## Proteome of uninduced human T-REx-293 cells carrying a doxycycline-inducible PLIN1 transgene (rows 1–330 of 8931)

T-REx-293 is a HEK293-derived human cell line that expresses the tetracycline repressor, so a stably integrated transgene stays off until doxycycline is added. These cells carry a strep-HA-tagged perilipin 1 (PLIN1), a lipid droplet coat protein that controls access of the lipase ATGL to stored triglyceride. The cells were not given doxycycline, so they give the background proteome before perilipin induction. Whole cells were lysed and digested, and proteins were measured by label-free data-independent acquisition.

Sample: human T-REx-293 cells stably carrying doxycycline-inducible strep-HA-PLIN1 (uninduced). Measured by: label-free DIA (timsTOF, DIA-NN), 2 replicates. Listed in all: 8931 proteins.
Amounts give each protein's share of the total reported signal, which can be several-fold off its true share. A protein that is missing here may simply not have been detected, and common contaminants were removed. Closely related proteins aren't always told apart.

| gene | protein | share (%) |
| --- | --- | --- |
| H2AX/H2AC21 | Histone H2AX | 0.41 |
| POTEI/ACTB/ACTG2/… | POTE ankyrin domain family member I | 0.38 |
| LDHB | L-lactate dehydrogenase B chain | 0.35 |
| TUBA1C | Tubulin alpha-1C chain | 0.33 |
| TRAP1 | Heat shock protein 75 kDa, mitochondrial | 0.31 |
| EEF1A2 | Elongation factor 1-alpha 2 | 0.3 |
| H4C1 | Histone H4 | 0.28 |
| HNRNPK | Heterogeneous nuclear ribonucleoprotein K | 0.28 |
| H2BC5/H2BC1 | Histone H2B type 1-D | 0.28 |
| H3-3A/H3-7 | Histone H3.3 | 0.27 |
| VIM | Vimentin | 0.27 |
| RPS16 | Small ribosomal subunit protein uS9 | 0.27 |
| HNRNPA2B1 | Heterogeneous nuclear ribonucleoproteins A2/B1 | 0.26 |
| CKB | Creatine kinase B-type | 0.26 |
| PPIA | Peptidyl-prolyl cis-trans isomerase A | 0.26 |
| H1-4/H1-3/H1-2 | Histone H1.4 | 0.26 |
| HSPE1 | 10 kDa heat shock protein, mitochondrial | 0.25 |
| RAN | GTP-binding nuclear protein Ran | 0.25 |
| ENO1 | Alpha-enolase | 0.25 |
| HNRNPC | Heterogeneous nuclear ribonucleoproteins C1/C2 | 0.25 |
| HNRNPU | Heterogeneous nuclear ribonucleoprotein U | 0.25 |
| DDX39A/DDX39B | ATP-dependent RNA helicase DDX39A | 0.24 |
| LDHA | L-lactate dehydrogenase A chain | 0.24 |
| ALDOA | Fructose-bisphosphate aldolase A | 0.24 |
| PRDX6 | Peroxiredoxin-6 | 0.23 |
| HSPA9 | Stress-70 protein, mitochondrial | 0.23 |
| HSPD1 | 60 kDa heat shock protein, mitochondrial | 0.23 |
| NPM1 | Nucleophosmin | 0.23 |
| MDH2 | Malate dehydrogenase, mitochondrial | 0.23 |
| C1QBP | Complement component 1 Q subcomponent-binding protein, mitochondrial | 0.22 |
| ACTB | Actin, cytoplasmic 1 | 0.22 |
| TUBB | Tubulin beta chain | 0.22 |
| HSPA8 | Heat shock cognate 71 kDa protein | 0.21 |
| GAPDH | Glyceraldehyde-3-phosphate dehydrogenase | 0.21 |
| EEF2 | Elongation factor 2 | 0.21 |
| ATP5F1B | ATP synthase F(1) complex subunit beta, mitochondrial | 0.2 |
| RPS18 | Small ribosomal subunit protein uS13 | 0.2 |
| HSPA1A/HSPA1B | Heat shock 70 kDa protein 1A | 0.2 |
| EEF1A1/EEF1A1P5 | Elongation factor 1-alpha 1 | 0.2 |
| TPI1 | Triosephosphate isomerase | 0.2 |
| SLC25A3 | Solute carrier family 25 member 3 | 0.2 |
| PKM | Pyruvate kinase PKM | 0.19 |
| HSP90AA1 | Heat shock protein HSP 90-alpha | 0.19 |
| RPL9 | Large ribosomal subunit protein uL6 | 0.19 |
| YWHAE | 14-3-3 protein epsilon | 0.19 |
| HNRNPM | Heterogeneous nuclear ribonucleoprotein M | 0.19 |
| RPS14 | Small ribosomal subunit protein uS11 | 0.19 |
| PGAM1 | Phosphoglycerate mutase 1 | 0.19 |
| H2AC21 | Histone H2A type 2-B | 0.18 |
| TUBAL3/TUBA4A/TUBA1C/… | Tubulin alpha chain-like 3 | 0.18 |
| CCT4 | T-complex protein 1 subunit delta | 0.18 |
| RPS9 | Small ribosomal subunit protein uS4 | 0.18 |
| RPL12 | Large ribosomal subunit protein uL11 | 0.18 |
| PTMA | Prothymosin alpha | 0.18 |
| HSP90AB1 | Heat shock protein HSP 90-beta | 0.18 |
| H2AC7/H2AC20/H2AC6 | Histone H2A type 1-D | 0.17 |
| RPL13A | Large ribosomal subunit protein uL13 | 0.17 |
| RPS27/RPS27L | Small ribosomal subunit protein eS27 | 0.17 |
| HNRNPD | Heterogeneous nuclear ribonucleoprotein D0 | 0.17 |
| GLS2 | Glutaminase liver isoform, mitochondrial | 0.17 |
| TUFM | Elongation factor Tu, mitochondrial | 0.17 |
| YBX1 | Y-box-binding protein 1 | 0.17 |
| PGK1 | Phosphoglycerate kinase 1 | 0.17 |
| HSPA6 | Heat shock 70 kDa protein 6 | 0.17 |
| VDAC1 | Non-selective voltage-gated ion channel VDAC1 | 0.16 |
| SNRPD3 | Small nuclear ribonucleoprotein Sm D3 | 0.16 |
| PRDX1 | Peroxiredoxin-1 | 0.16 |
| NME2P1/NME2 | Putative nucleoside diphosphate kinase | 0.16 |
| RPS8 | Small ribosomal subunit protein eS8 | 0.16 |
| PRDX3 | Thioredoxin-dependent peroxide reductase, mitochondrial | 0.16 |
| RPL13 | Large ribosomal subunit protein eL13 | 0.16 |
| RPLP0 | Large ribosomal subunit protein uL10 | 0.16 |
| PA2G4 | Proliferation-associated protein 2G4 | 0.16 |
| NME1 | Nucleoside diphosphate kinase A | 0.16 |
| PDXDC1 | Pyridoxal-dependent decarboxylase domain-containing protein 1 | 0.16 |
| RPL4 | Large ribosomal subunit protein uL4 | 0.16 |
| RPL11 | Large ribosomal subunit protein uL5 | 0.16 |
| SOD1 | Superoxide dismutase [Cu-Zn] | 0.16 |
| ATP5F1A | ATP synthase F(1) complex subunit alpha, mitochondrial | 0.16 |
| RPSA | Small ribosomal subunit protein uS2 | 0.16 |
| PFN1 | Profilin-1 | 0.16 |
| RPL6 | Large ribosomal subunit protein eL6 | 0.16 |
| SFPQ | Splicing factor, proline- and glutamine-rich | 0.15 |
| RPS3 | Small ribosomal subunit protein uS3 | 0.15 |
| RPS28 | Small ribosomal subunit protein eS28 | 0.15 |
| PDIA3 | Protein disulfide-isomerase A3 | 0.15 |
| VDAC2 | Non-selective voltage-gated ion channel VDAC2 | 0.15 |
| RPS23 | Small ribosomal subunit protein uS12 | 0.15 |
| HMGN2 | Non-histone chromosomal protein HMG-17 | 0.15 |
| RPS20 | Small ribosomal subunit protein uS10 | 0.15 |
| GPI | Glucose-6-phosphate isomerase | 0.15 |
| SNRPB | Small nuclear ribonucleoprotein-associated proteins B and B' | 0.15 |
| PTBP1 | Polypyrimidine tract-binding protein 1 | 0.15 |
| YWHAZ | 14-3-3 protein zeta/delta | 0.15 |
| PEBP1 | Phosphatidylethanolamine-binding protein 1 | 0.14 |
| TAGLN2 | Transgelin-2 | 0.14 |
| DHX9 | ATP-dependent RNA helicase A | 0.14 |
| RPS7 | Small ribosomal subunit protein eS7 | 0.14 |
| RPS6 | Small ribosomal subunit protein eS6 | 0.14 |
| RPL18 | Large ribosomal subunit protein eL18 | 0.14 |
| MARCKSL1 | MARCKS-related protein | 0.14 |
| RPL22 | Large ribosomal subunit protein eL22 | 0.14 |
| PHF6 | PHD finger protein 6 | 0.14 |
| CLTC | Clathrin heavy chain 1 | 0.14 |
| DDX21 | Nucleolar RNA helicase 2 | 0.14 |
| PHB1 | Prohibitin 1 | 0.14 |
| RPL29 | Large ribosomal subunit protein eL29 | 0.14 |
| RPS12 | Small ribosomal subunit protein eS12 | 0.14 |
| EEF1B2 | Elongation factor 1-beta | 0.14 |
| RPL19 | Large ribosomal subunit protein eL19 | 0.14 |
| H1-2 | Histone H1.2 | 0.14 |
| RPS26 | Small ribosomal subunit protein eS26 | 0.14 |
| CFL1 | Cofilin-1 | 0.13 |
| RPL15 | Large ribosomal subunit protein eL15 | 0.13 |
| AHCY | Adenosylhomocysteinase | 0.13 |
| RPS15A | Small ribosomal subunit protein uS8 | 0.13 |
| RPS13 | Small ribosomal subunit protein uS15 | 0.13 |
| EEF1G | Elongation factor 1-gamma | 0.13 |
| RPS19 | Small ribosomal subunit protein eS19 | 0.13 |
| SSBP1 | Single-stranded DNA-binding protein, mitochondrial | 0.13 |
| YWHAQ | 14-3-3 protein theta | 0.13 |
| RPS4X | Small ribosomal subunit protein eS4, X isoform | 0.13 |
| HNRNPA1 | Heterogeneous nuclear ribonucleoprotein A1 | 0.13 |
| SERBP1 | SERPINE1 mRNA-binding protein 1 | 0.13 |
| TKT | Transketolase | 0.13 |
| H3-7 | Histone H3-7 | 0.13 |
| GDI2 | Rab GDP dissociation inhibitor beta | 0.13 |
| RPL3 | Large ribosomal subunit protein uL3 | 0.13 |
| HNRNPF | Heterogeneous nuclear ribonucleoprotein F | 0.13 |
| RPL7A | Large ribosomal subunit protein eL8 | 0.12 |
| PHB2 | Prohibitin-2 | 0.12 |
| NCL | Nucleolin | 0.12 |
| STMN1 | Stathmin | 0.12 |
| PPIB | Peptidyl-prolyl cis-trans isomerase B | 0.12 |
| PARP1 | Poly [ADP-ribose] polymerase 1 | 0.12 |
| UCHL1 | Ubiquitin carboxyl-terminal hydrolase isozyme L1 | 0.12 |
| RPLP2 | Large ribosomal subunit protein P2 | 0.12 |
| NONO | Non-POU domain-containing octamer-binding protein | 0.12 |
| ACTG2/ACTA1 | Actin, gamma-enteric smooth muscle | 0.12 |
| RPL8 | Large ribosomal subunit protein uL2 | 0.12 |
| RACK1 | Small ribosomal subunit protein RACK1 | 0.12 |
| RPL7 | Large ribosomal subunit protein uL30 | 0.12 |
| XRCC5 | X-ray repair cross-complementing protein 5 | 0.12 |
| HSP90B1 | Endoplasmin | 0.12 |
| SNRPD2 | Small nuclear ribonucleoprotein Sm D2 | 0.12 |
| CANX | Calnexin | 0.12 |
| HNRNPAB | Heterogeneous nuclear ribonucleoprotein A/B | 0.12 |
| VCP | Transitional endoplasmic reticulum ATPase | 0.12 |
| RPL14 | Large ribosomal subunit protein eL14 | 0.12 |
| GOT2 | Aspartate aminotransferase, mitochondrial | 0.12 |
| NAP1L1 | Nucleosome assembly protein 1-like 1 | 0.12 |
| SET | Protein SET | 0.11 |
| CCT6B | T-complex protein 1 subunit zeta-2 | 0.11 |
| SRSF7 | Serine/arginine-rich splicing factor 7 | 0.11 |
| SHMT2 | Serine hydroxymethyltransferase, mitochondrial | 0.11 |
| HSPA5 | Endoplasmic reticulum chaperone BiP | 0.11 |
| FBL | rRNA 2'-O-methyltransferase fibrillarin | 0.11 |
| SNRPGP15/SNRPG | Putative small nuclear ribonucleoprotein G-like protein 15 | 0.11 |
| P4HB | Protein disulfide-isomerase | 0.11 |
| GLO1 | Lactoylglutathione lyase | 0.11 |
| U2AF2 | Splicing factor U2AF 65 kDa subunit | 0.11 |
| LMNB1 | Lamin-B1 | 0.11 |
| HNRNPA3 | Heterogeneous nuclear ribonucleoprotein A3 | 0.11 |
| PCNA | Proliferating cell nuclear antigen | 0.11 |
| NACA | Nascent polypeptide-associated complex subunit alpha, muscle-specific form | 0.11 |
| RBMX/RBMXL1 | RNA-binding motif protein, X chromosome | 0.11 |
| RPL27A | Large ribosomal subunit protein uL15 | 0.11 |
| CCT8 | T-complex protein 1 subunit theta | 0.11 |
| CCT2 | T-complex protein 1 subunit beta | 0.11 |
| CCT7 | T-complex protein 1 subunit eta | 0.11 |
| RPL23A | Large ribosomal subunit protein uL23 | 0.11 |
| RPS24 | Small ribosomal subunit protein eS24 | 0.11 |
| RPS2 | Small ribosomal subunit protein uS5 | 0.11 |
| RPL32 | Large ribosomal subunit protein eL32 | 0.1 |
| CCT6A | T-complex protein 1 subunit zeta | 0.1 |
| YWHAB | 14-3-3 protein beta/alpha | 0.1 |
| RPL27 | Large ribosomal subunit protein eL27 | 0.1 |
| RPS11 | Small ribosomal subunit protein uS17 | 0.1 |
| UBA1 | Ubiquitin-like modifier-activating enzyme 1 | 0.1 |
| SYNCRIP | Heterogeneous nuclear ribonucleoprotein Q | 0.1 |
| KPNB1 | Importin subunit beta-1 | 0.1 |
| RPL35A | Large ribosomal subunit protein eL33 | 0.1 |
| TXN | Thioredoxin | 0.1 |
| SRSF1 | Serine/arginine-rich splicing factor 1 | 0.1 |
| SLC25A5 | ADP/ATP translocase 2 | 0.1 |
| RBMXL2/RBMX/RBMXL1 | RNA-binding motif protein, X-linked-like-2 | 0.1 |
| HMGB1 | High mobility group protein B1 | 0.1 |
| HNRNPDL | Heterogeneous nuclear ribonucleoprotein D-like | 0.1 |
| FASN | Fatty acid synthase | 0.1 |
| U2AF1 | Splicing factor U2AF 35 kDa subunit | 0.1 |
| ILF2 | Interleukin enhancer-binding factor 2 | 0.1 |
| IFT140 | Intraflagellar transport protein 140 homolog | 0.1 |
| RPL28 | Large ribosomal subunit protein eL28 | 0.1 |
| SRSF3 | Serine/arginine-rich splicing factor 3 | 0.1 |
| CALR | Calreticulin | 0.1 |
| RPL10 | Large ribosomal subunit protein uL16 | 0.1 |
| HNRNPL | Heterogeneous nuclear ribonucleoprotein L | 0.1 |
| TCP1 | T-complex protein 1 subunit alpha | 0.099 |
| MDH1 | Malate dehydrogenase, cytoplasmic | 0.099 |
| DDX17 | Probable ATP-dependent RNA helicase DDX17 | 0.098 |
| RPS25 | Small ribosomal subunit protein eS25 | 0.098 |
| SNRNP70 | U1 small nuclear ribonucleoprotein 70 kDa | 0.098 |
| RPL36A/RPL36AL | Large ribosomal subunit protein eL42 | 0.098 |
| XRCC6 | X-ray repair cross-complementing protein 6 | 0.098 |
| HNRNPA0 | Heterogeneous nuclear ribonucleoprotein A0 | 0.097 |
| PDIA6 | Protein disulfide-isomerase A6 | 0.097 |
| RPL17 | Large ribosomal subunit protein uL22 | 0.097 |
| SUB1 | Activated RNA polymerase II transcriptional coactivator p15 | 0.097 |
| PRDX2 | Peroxiredoxin-2 | 0.097 |
| RPL23 | Large ribosomal subunit protein uL14 | 0.096 |
| STIP1 | Stress-induced-phosphoprotein 1 | 0.096 |
| FAU | Ubiquitin-like FUBI-ribosomal protein eS30 fusion protein | 0.095 |
| RPS10 | Small ribosomal subunit protein eS10 | 0.095 |
| MATR3 | Matrin-3 | 0.095 |
| RPS27A/UBA52 | Ubiquitin-ribosomal protein eS31 fusion protein | 0.095 |
| SRP14 | Signal recognition particle 14 kDa protein | 0.095 |
| KHDRBS1 | KH domain-containing, RNA-binding, signal transduction-associated protein 1 | 0.094 |
| RPL26/RPL26L1 | Large ribosomal subunit protein uL24 | 0.094 |
| YBX3 | Y-box-binding protein 3 | 0.094 |
| HNRNPR | Heterogeneous nuclear ribonucleoprotein R | 0.093 |
| LAMP2 | Lysosome-associated membrane glycoprotein 2 | 0.092 |
| ACTN4 | Alpha-actinin-4 | 0.092 |
| ARHGDIA | Rho GDP-dissociation inhibitor 1 | 0.091 |
| VDAC3 | Non-selective voltage-gated ion channel VDAC3 | 0.09 |
| TBC1D15 | TBC1 domain family member 15 | 0.09 |
| CCT3 | T-complex protein 1 subunit gamma | 0.09 |
| ARF5 | ADP-ribosylation factor 5 | 0.089 |
| ALDH18A1 | Delta-1-pyrroline-5-carboxylate synthase | 0.089 |
| TRIM28 | Transcription intermediary factor 1-beta | 0.089 |
| PCBP1 | Poly(rC)-binding protein 1 | 0.089 |
| EWSR1 | RNA-binding protein EWS | 0.088 |
| RPL24 | Large ribosomal subunit protein eL24 | 0.088 |
| ANP32A | Acidic leucine-rich nuclear phosphoprotein 32 family member A | 0.088 |
| MACROH2A1 | Core histone macro-H2A.1 | 0.088 |
| CS | Citrate synthase, mitochondrial | 0.087 |
| ANXA2 | Annexin A2 | 0.087 |
| PDCD5 | Programmed cell death protein 5 | 0.085 |
| GTPBP4 | GTP-binding protein 4 | 0.085 |
| EIF4A1 | Eukaryotic initiation factor 4A-I | 0.084 |
| ATP5MF | ATP synthase F(0) complex subunit f, mitochondrial | 0.084 |
| RPL36 | Large ribosomal subunit protein eL36 | 0.084 |
| ARF3/ARF1 | ADP-ribosylation factor 3 | 0.084 |
| RPS3A | Small ribosomal subunit protein eS1 | 0.084 |
| SNRPE | Small nuclear ribonucleoprotein E | 0.083 |
| NOP2 | 28S rRNA (cytosine(4447)-C(5))-methyltransferase | 0.083 |
| RBBP4 | Histone-binding protein RBBP4 | 0.083 |
| RPL10A | Large ribosomal subunit protein uL1 | 0.083 |
| NOP58 | Nucleolar protein 58 | 0.083 |
| RANBP1 | Ran-specific GTPase-activating protein | 0.083 |
| RPL5 | Large ribosomal subunit protein uL18 | 0.083 |
| PHGDH | D-3-phosphoglycerate dehydrogenase | 0.082 |
| RPLP1 | Large ribosomal subunit protein P1 | 0.082 |
| RAB11A/RAB11B | Ras-related protein Rab-11A | 0.082 |
| SNU13 | NHP2-like protein 1 | 0.082 |
| KRT8 | Keratin, type II cytoskeletal 8 | 0.081 |
| HINT1 | Adenosine 5'-monophosphoramidase HINT1 | 0.081 |
| ACAT1 | Acetyl-CoA acetyltransferase, mitochondrial | 0.08 |
| ST13 | Hsc70-interacting protein | 0.08 |
| RPL35 | Large ribosomal subunit protein uL29 | 0.08 |
| RCC2 | Protein RCC2 | 0.079 |
| ATP2A2 | Sarcoplasmic/endoplasmic reticulum calcium ATPase 2 | 0.078 |
| RBM8A | RNA-binding protein 8A | 0.078 |
| PRKDC | DNA-dependent protein kinase catalytic subunit | 0.078 |
| PSMC3 | 26S proteasome regulatory subunit 6A | 0.078 |
| EIF3C | Eukaryotic translation initiation factor 3 subunit C | 0.078 |
| OAT | Ornithine aminotransferase, mitochondrial | 0.078 |
| SFXN1 | Sideroflexin-1 | 0.078 |
| SND1 | Staphylococcal nuclease domain-containing protein 1 | 0.077 |
| SEC61B | Protein transport protein Sec61 subunit beta | 0.077 |
| PPA1 | Inorganic pyrophosphatase | 0.077 |
| ILF3 | Interleukin enhancer-binding factor 3 | 0.077 |
| SRSF9 | Serine/arginine-rich splicing factor 9 | 0.077 |
| PCBP3/PCBP1/PCBP2 | Poly(rC)-binding protein 3 | 0.077 |
| RAB33B | Ras-related protein Rab-33B | 0.076 |
| EIF4B | Eukaryotic translation initiation factor 4B | 0.076 |
| KHSRP | Far upstream element-binding protein 2 | 0.076 |
| PFKP | ATP-dependent 6-phosphofructokinase, platelet type | 0.076 |
| ATP5PB | ATP synthase peripheral stalk subunit b, mitochondrial | 0.076 |
| APRT | Adenine phosphoribosyltransferase | 0.076 |
| FKBP4 | Peptidyl-prolyl cis-trans isomerase FKBP4 | 0.075 |
| PABPC1/PABPC3 | Polyadenylate-binding protein 1 | 0.075 |
| BASP1 | Brain acid soluble protein 1 | 0.075 |
| PCBP2 | Poly(rC)-binding protein 2 | 0.075 |
| KPNA2 | Importin subunit alpha-1 | 0.074 |
| NUDC | Nuclear migration protein nudC | 0.074 |
| RUVBL1 | RuvB-like 1 | 0.074 |
| ANXA5 | Annexin A5 | 0.074 |
| ECHS1 | Enoyl-CoA hydratase, mitochondrial | 0.074 |
| MYH10 | Myosin-10 | 0.074 |
| LRRC59 | Leucine-rich repeat-containing protein 59 | 0.073 |
| SLC1A5 | Neutral amino acid transporter B(0) | 0.073 |
| ELAVL1 | ELAV-like protein 1 | 0.072 |
| HNRNPH3 | Heterogeneous nuclear ribonucleoprotein H3 | 0.072 |
| DUT | Deoxyuridine 5'-triphosphate nucleotidohydrolase, mitochondrial | 0.072 |
| MTHFD1 | C-1-tetrahydrofolate synthase, cytoplasmic | 0.072 |
| G3BP1 | Ras GTPase-activating protein-binding protein 1 | 0.072 |
| EIF1AX | Eukaryotic translation initiation factor 1A, X-chromosomal | 0.072 |
| SUMO2 | Small ubiquitin-related modifier 2 | 0.072 |
| SF3B1 | Splicing factor 3B subunit 1 | 0.072 |
| COX4I1 | Cytochrome c oxidase subunit 4 isoform 1, mitochondrial | 0.071 |
| DDX3X | ATP-dependent RNA helicase DDX3X | 0.071 |
| SSB | Lupus La protein | 0.071 |
| RPS5 | Small ribosomal subunit protein uS7 | 0.071 |
| SNRPD1 | Small nuclear ribonucleoprotein Sm D1 | 0.071 |
| CYB5R3 | NADH-cytochrome b5 reductase 3 | 0.07 |
| GSTO1 | Glutathione S-transferase omega-1 | 0.07 |
| RPN1 | Dolichyl-diphosphooligosaccharide--protein glycosyltransferase subunit 1 | 0.07 |
| EIF3I | Eukaryotic translation initiation factor 3 subunit I | 0.07 |
| ATP5F1C | ATP synthase F(1) complex subunit gamma, mitochondrial | 0.07 |
| HMGB2 | High mobility group protein B2 | 0.069 |
| RPS21 | Small ribosomal subunit protein eS21 | 0.069 |
| ALYREF | THO complex subunit 4 | 0.069 |
| TUBB6 | Tubulin beta-6 chain | 0.069 |
| PRDX4 | Peroxiredoxin-4 | 0.068 |
| NASP | Nuclear autoantigenic sperm protein | 0.068 |
| CDK1 | Cyclin-dependent kinase 1 | 0.068 |
| BSG | Basigin | 0.068 |
| SUMO3/SUMO2 | Small ubiquitin-related modifier 3 | 0.068 |
| RPL34 | Large ribosomal subunit protein eL34 | 0.067 |
| CLIC1 | Chloride intracellular channel protein 1 | 0.067 |
| SNRPB2 | U2 small nuclear ribonucleoprotein B'' | 0.067 |
| CCT5 | T-complex protein 1 subunit epsilon | 0.067 |
| PGRMC1 | Membrane-associated progesterone receptor component 1 | 0.067 |
| MRPL12 | Large ribosomal subunit protein bL12m | 0.067 |
| PGD | 6-phosphogluconate dehydrogenase, decarboxylating | 0.066 |
| MARCKS | Myristoylated alanine-rich C-kinase substrate | 0.066 |
| DDX5 | Probable ATP-dependent RNA helicase DDX5 | 0.066 |
| SNRPF | Small nuclear ribonucleoprotein F | 0.066 |
| LBR | Delta(14)-sterol reductase LBR | 0.066 |
| TPM3 | Tropomyosin alpha-3 chain | 0.066 |

Core histones, actin, tubulins, glycolytic enzymes such as LDHB, ENO1 and ALDOA, and cytosolic and mitochondrial chaperones make up the most abundant proteins, as expected for a proliferating cultured line. Brain-type creatine kinase (CKB), which fits the partly neuronal character of HEK293 cells, and vimentin also rank highly.